**Serine/threonine-protein kinase SAPK2 (SAPK2) in Oryza sativa**

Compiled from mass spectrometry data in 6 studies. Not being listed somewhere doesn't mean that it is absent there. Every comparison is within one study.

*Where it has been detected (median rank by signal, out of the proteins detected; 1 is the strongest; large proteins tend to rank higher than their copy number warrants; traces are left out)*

* leaf; rank 1400 of 6200 (5 studies, 660 to 3200)
* leaf (Oryza sativa with Magnaporthe oryzae); rank 880 of 2300 (1 study)
* seedling; rank 2900 of 4200 (1 study)
* seed; rank 4000 of 6000 (1 study)

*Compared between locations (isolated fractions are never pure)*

* seed vs leaf — Oryza sativa — 6.3x lower (n=3)